# NAALAD2 N-acetylated alpha-linked acidic dipeptidase 2 in Canis lupus

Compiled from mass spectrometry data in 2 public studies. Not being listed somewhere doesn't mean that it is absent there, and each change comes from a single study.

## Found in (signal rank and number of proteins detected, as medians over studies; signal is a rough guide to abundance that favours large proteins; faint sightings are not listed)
- endothelial colony-forming cells  no. 980 of 7200 (1 study)

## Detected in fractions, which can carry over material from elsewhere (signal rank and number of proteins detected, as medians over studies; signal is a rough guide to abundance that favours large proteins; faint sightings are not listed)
- ileum, mucus  no. 310 of 3100 (1 study)
- duodenum, mucus  no. 980 of 3300 (1 study)